**CROWDED NUCLEI 3 (CRWN3) TurboID proximity labeling in Arabidopsis thaliana seedlings**

CRWN3 belongs to the CROWDED NUCLEI family of plant lamin-like proteins at the nuclear periphery. CRWN3 fused to TurboID was expressed under its own promoter in a crwn2 crwn3 double mutant. One-week-old seedlings were incubated with biotin, and the biotinylated neighbours of the bait were enriched on streptavidin beads. Biotin-treated wild-type seedlings serve as the control.

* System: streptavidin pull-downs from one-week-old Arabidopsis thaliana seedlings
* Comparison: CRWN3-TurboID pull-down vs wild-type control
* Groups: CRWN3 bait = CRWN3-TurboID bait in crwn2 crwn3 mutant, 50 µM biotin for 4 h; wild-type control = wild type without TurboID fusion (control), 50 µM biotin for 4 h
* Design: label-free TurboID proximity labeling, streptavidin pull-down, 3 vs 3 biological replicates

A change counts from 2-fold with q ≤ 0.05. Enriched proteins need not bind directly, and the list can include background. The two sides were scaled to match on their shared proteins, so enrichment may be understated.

Of 342 proteins compared, 58 were enriched.

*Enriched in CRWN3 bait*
Nodulin-related protein 2 (At1g13930): 46×, 3/3 agree, q=0.0007; Protein CROWDED NUCLEI 1 (CRWN1): 10×, 3/3 agree, q=0.01; Calmodulin-like protein 12 (CML12): 5.1×, 3/3 agree, q=0.0007; Cwf15 / Cwc15 cell cycle control family protein (AT3G13200.1): 5×, 3/3 agree, q=0.005; High mobility group B protein 4 (HMGB4): 4.7×, 3/3 agree, q=0.008; Probable histone H2A variant 3 (At1g52740/At4g13570/RAT5/…): 3.6×, 3/3 agree, q=0.0007; Nucleolin 1 (NUCL1): 2.7×, 3/3 agree, q=0.002; unknown protein (At3g51010): 2.3×, 3/3 agree, q=0.002; Fructose-bisphosphate aldolase 8, cytosolic (FBA8/FBA6): 2.2×, 3/3 agree, q=0.005; Large ribosomal subunit protein uL30x (RPL7C): 2.2×, 3/3 agree, q=0.002; High mobility group B protein 3 (HMGB3/HMGB2): 2.2×, 3/3 agree, q=0.01.

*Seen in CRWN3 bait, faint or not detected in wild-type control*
Protein CROWDED NUCLEI 3 (CRWN3): 3/3 replicates; DGCR14-related (At3g07790): 3/3 replicates; Suppressor of mec-8 and unc-52 protein homolog 2 (SMU2): 3/3 replicates; GCIP-interacting family protein (At2g16860): 3/3 replicates; Protein COP1 SUPPRESSOR 2 (CSU2): 3/3 replicates; Protein TIME FOR COFFEE (TIC): 3/3 replicates; SNW/SKI-interacting protein (SKIP): 3/3 replicates; SART-1 family protein DOT2 (DOT2): 3/3 replicates; SWR1-complex protein 4 (SWC4): 3/3 replicates; DNA-damage-repair/toleration protein 111 (DRT111): 3/3 replicates; Nuclear pore complex protein NUP1 (NUP1): 3/3 replicates; Protein SWOLLEN 1 (SWO1): 3/3 replicates; E3 ubiquitin ligase PQT3-like (At5g47430): 3/3 replicates; Peptidyl-prolyl cis-trans isomerase CYP18-2 (CYP18-2): 3/3 replicates; Stress-induced protein KIN2 (KIN2): 3/3 replicates; Nuclear pore complex protein NUP50A (NUP50A): 3/3 replicates; bZIP transcription factor 16 (BZIP16): 3/3 replicates; Protein ABA AND ROS SENSITIVE 1 (ARS1): 3/3 replicates; microfibrillar-associated protein-related (AT5G17900.1): 3/3 replicates; unknown protein (AT1G16810): 3/3 replicates; unknown protein (At5g13470): 3/3 replicates; Pre-mRNA-processing factor 19 homolog 2 (PRP19B): 3/3 replicates; Nodulin-related protein 1 (NRP1): 3/3 replicates; Peptidyl-prolyl cis-trans isomerase CYP57 (CYP57): 3/3 replicates; Probable pre-mRNA-splicing factor ATP-dependent RNA helicase DEAH5 (At3g26560): 3/3 replicates; Pre-mRNA-splicing factor SLU7-B (SMP2): 3/3 replicates; Protein CROWDED NUCLEI 2 (CRWN2): 3/3 replicates; G-box-binding factor 1 (GBF1): 3/3 replicates; tRNA (guanine(26)-N(2))-dimethyltransferase 2 (At3g02320): 3/3 replicates.
Histone-binding protein MSI1 (MSI1): 3/3 replicates; FUNCTIONS IN: molecular_function unknown (AT5G08450.3): 3/3 replicates; Splicing factor-like protein 1 (SF1): 3/3 replicates; SURP and G-patch domain-containing protein 1-like protein (At3g52120): 3/3 replicates; Protein pleiotropic regulatory locus 1 (PRL1): 3/3 replicates; Transducin/WD40 repeat-like superfamily protein (At2g20330): 3/3 replicates; nucleic acid binding (AT2G02570): 3/3 replicates; RNA polymerase II C-terminal domain phosphatase-like 3 (CPL3): 3/3 replicates; Protein KAKU4 (KAKU4): 3/3 replicates; Peptidyl-prolyl cis-trans isomerase CYP65 (CYP65): 3/3 replicates; Protein phosphatase 1 regulatory inhibitor subunit PPP1R8 homolog (At5g47790): 3/3 replicates; nucleoporin-related (At5g20200): 3/3 replicates; LIM domain-containing protein WLIM2b (WLIM2B): 3/3 replicates; Methyl-CpG-binding domain-containing protein 10 (MBD10): 3/3 replicates; unknown protein (At5g64160): 3/3 replicates; Protein PARALOG OF AIPP2 (PAIPP2): 3/3 replicates; hydroxyproline-rich glycoprotein family protein (At2g32600): 3/3 replicates; Transcription initiation factor TFIIE, beta subunit (At4g20330): 3/3 replicates.

Splicing-associated proteins are prominent among the enriched partners, including SKIP, SMU2, DRT111, DOT2 and a Cwc15 homolog. So are chromatin proteins such as HMGB family members, SWC4 and a histone H2A variant, along with CRWN1 and the nucleoporin NUP1. The host is a crwn2 crwn3 mutant, so the nuclear periphery being sampled is not fully wild type.